Title: TG 16:0_18:1_24:6

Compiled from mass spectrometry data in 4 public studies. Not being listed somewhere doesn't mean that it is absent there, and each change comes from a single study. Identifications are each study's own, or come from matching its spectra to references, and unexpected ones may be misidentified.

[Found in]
HEK293 cells (Homo sapiens) [1 study]
blood serum (Mus musculus) [1 study]
blood plasma (Mus musculus) [1 study]
liver (Mus musculus) [1 study]
brain (Mus musculus) [1 study]